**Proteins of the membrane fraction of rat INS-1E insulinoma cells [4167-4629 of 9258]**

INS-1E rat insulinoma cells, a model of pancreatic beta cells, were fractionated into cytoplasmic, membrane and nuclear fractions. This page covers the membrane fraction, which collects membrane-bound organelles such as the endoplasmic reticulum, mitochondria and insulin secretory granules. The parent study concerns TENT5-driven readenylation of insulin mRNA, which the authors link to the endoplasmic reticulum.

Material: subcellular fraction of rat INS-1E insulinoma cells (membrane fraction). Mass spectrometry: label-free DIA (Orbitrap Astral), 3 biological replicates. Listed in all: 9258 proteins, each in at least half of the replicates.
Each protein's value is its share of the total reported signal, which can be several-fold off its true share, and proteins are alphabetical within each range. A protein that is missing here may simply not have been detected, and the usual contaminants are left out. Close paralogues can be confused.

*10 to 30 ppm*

* Aatf
* Abca3
* Abcb4
* Abcg3l2
* Abhd13
* Abl1
* Abraxas2
* Acad10
* Ache
* Acyp2
* Adamts17
* Adcyap1r1
* Add3
* Adgrg1
* Afap1
* Afg2a
* Afm
* Ago1
* Ambra1
* Ammecr1l
* Ankib1
* Ankrd11
* Anxa5
* Ap1s1
* Apex2
* Aph1a
* Arfip1
* Arhgap21
* Arhgap33
* Arhgef11
* Armc8
* Arpc5
* Arpc5l
* Atp13a3
* B4galt7
* Bahd1
* Baz1a
* Bbs2
* Bcat2
* Bcr
* Bicd1
* Birc6
* Bola1
* Borcs5
* Btg3
* Bud31
* C20h6orf89
* C9orf72
* Cacng4
* Camsap1
* Cant1
* Ccdc115
* Ccdc12
* Ccdc51
* Ccdc6
* Ccnb2
* Ccz1
* Cd2bp2
* Cdc27
* Cdk7
* Cdkal1
* Cdt1
* Cdyl
* Cep131
* Chaf1b
* Chd9
* Ckap2
* Clip1
* Clvs1
* Cnbp
* Cnnm4
* Cnst
* Cntn1
* Cntnap5c
* Coa7
* Cog3
* Cog4
* Cog5
* Commd6
* Comtd1
* Cops7a
* Cox10
* Cpsf4
* Cript
* Cstf2
* Ctnna2
* Cul3
* Cul4a
* Cwc22
* Cxadr
* Cyrib
* Cyth1
* Dctn6
* Ddx28
* Ddx56
* Dennd4c
* Dera
* Dgkd
* Dhfr
* Dhx33
* Dhx38
* Diablo
* Dipk2a
* Dlg2
* Dnajb1
* Dnajb6
* Dnajc15
* Dnajc30
* Dnm1l
* Dnmbp
* Dnpep
* Dock4
* Dop1a
* Dpp3
* Dpy19l1
* Dpysl4
* Drosha
* Dtx3l
* Dynlrb1
* Eea1
* Ehd4
* Ehmt1
* Eif4enif1
* Eml3
* Enah
* Enpp1
* Epb41l1
* Epc1
* Epc2
* Ercc6
* Exoc1
* Exoc3
* Exosc1
* Exosc2
* Exosc3
* Exosc4
* Exosc6
* Exosc7
* F11r
* Faf1
* Fam151a
* Fam50a
* Fcho2
* Flrt1
* Fmn2
* Foxp1
* Foxp4
* Fth1
* Fundc1
* Fxn
* Fyco1
* Fyttd1
* Gabra4
* Galnt10
* Ghr
* Glod4
* Golga7
* Gpat3
* Grk2
* Grwd1
* Gsk3a
* Gspt1
* Gsr
* Gstm7
* Gtf2h2
* Gtf2h4
* Gtpbp10
* Gulp1
* Heatr1
* Heatr3
* Hexim1
* Hnf1a
* Homer2
* Hpcal1
* Hprt1
* Hras
* Hsd3b7
* Hspa1a/Hspa1b
* Hspa1l
* Ice1
* Ift80
* Il1r1
* Immp2l
* Itgb5
* Itpa
* Itprip
* Jmjd6
* Jph4
* Kiaa0930
* Kif16b
* Kif18b
* Kif27
* Klhdc8a
* Klhl24
* Klhl3
* Klhl42
* Klhl9
* Knl1
* Krt18
* Lamtor4
* Large1
* Ldlrap1
* Lmbr1
* Lmtk2
* Lrrc8b
* Lrrc8c
* Lrrfip1
* Lsm6
* Lyrm2
* Map7d1
* Mapk1
* Mapk3
* Mbnl1
* Mcf2l
* Meak7
* Med18
* Med22
* Med27
* Med30
* Mettl17
* Mgll
* Mideas
* Mks1
* Mllt6
* Mmgt2
* Mroh1
* Mrs2
* Mrto4
* Msh3
* Mtmr1
* Mtres1
* Mtss1
* Myo1c
* Nabp2
* Nasp
* Nav2
* Nbea
* Ncoa6
* Ndufaf2
* Nectin2
* Ngef
* Nhsl3
* Nip7
* Nkiras2
* Nmd3
* Nol11
* Nol12
* Nol4l
* Nop10
* Nop9
* Npat
* Nr2c1
* Nr2f2
* Nsg1
* Nsg2
* Nudt9
* Ocrl
* Ola1
* Ophn1
* Orc1
* Osgepl1
* P3h1
* P4htm
* Pafah2
* Pak4
* Paox
* Parg
* Pcdh1
* Pcdhb16
* Pcdhgb7
* Pcif1
* Pclo
* Pcnx3
* Pcyt1a
* Pdrg1
* Pdss2
* Pex26
* Pex5l
* Pfdn2
* Pgap4
* Phc3
* Phf21a
* Phldb3
* Phtf2
* Pias2
* Pik3c2a
* Pik3c3
* Pik3ca
* Pkp2
* Plat
* Plcb1
* Plcxd3
* Plekha1
* Plekha5
* Plekhg5
* Plekho1
* Pola2
* Polr2g
* Pomk
* Pou3f2
* Ppfia1
* Ppfia3
* Ppfibp1
* Ppp1r9b
* Prpf18
* Prpsap1
* Prr3
* Prune2
* Psd
* Ptprj
* Ptrhd1
* Pycr1
* Qpctl
* Qrsl1
* Rab11fip2
* Rab34
* Rai1
* Ranbp9
* Rasa4
* Rbm12
* Rbm17
* Rbm28
* Rbm33
* Rbm6
* Rcl1
* Rere
* Retreg1
* Rexo1
* Rft1
* Rgs7
* Rhbdd3
* Rhbdf2
* Rheb
* Rhoc
* Ric1
* Ripor2
* Rmnd1
* Rmnd5a
* Rp2
* Rpl7l1
* Rps6ka5
* Rrp9
* Rsf1
* Rttn
* Rufy2
* Runx1
* Samd1
* Sap18
* Sap30
* Sap30bp
* Scaf11
* Sdc1
* Sec22a
* Sephs1
* Septin2
* Serpini1
* Setbp1
* Sgms1
* Sgta
* Sh3bgrl2
* Slain2
* Slc1a1
* Slc1a4
* Slc22a17
* Slc25a35
* Slc30a1
* Slc35c2
* Slc35e2b
* Slc39a10
* Slc49a4
* Slc4a7
* Slc7a6
* Smad4
* Snap91
* Snip1
* Snx18
* Snx2
* Sort1
* Spart
* Spats2l
* Specc1l
* Spin4
* Spindoc
* Srsf9
* St3gal6
* St6galnac4
* Stag1
* Stra6l
* Sufu
* Supt4h1
* Syt11
* Syt17
* Tars1
* Tbc1d8b
* Thumpd1
* Tjap1
* Tlcd4
* Tmem134
* Tmem17
* Tmem219
* Tmem38b
* Tmem63c
* Tmppe
* Tmtc2
* Tmtc4
* Tmub1
* Tomm34
* Top3a
* Tpbgl
* Tpt1
* Tra2a
* Trappc13
* Trappc14
* Trex1
* Trim35
* Trim46
* Trim59
* Trit1
* Tsg101
* Tsku
* Ttc13
* Ubl4a
* Unk
* Urb1
* Urgcp
* Uri1
* Usp20
* Utp18
* Utp20
* Uvrag
* Vcpip1
* Virma
* Vps37a
* Vti1a
* Vwa5al1
* Wdr46
* Wdr47
* Wdr81
* Wfikkn1
* Wnk1
* Xkr7
* Xpo7
* Yipf2
* Ythdc1
* Zdhhc20
* Zdhhc6
* Zfhx3
* Zfp3
* Zfp326
* Zfp41
* Zfp444
* Zfp644
* Zfp646
* Zfp687
* Zfp706
* Zfyve27
* Zhx1
* Zmym2
* Zmym3
* Znf384
* Znf48
* Znf652
* Zyg11b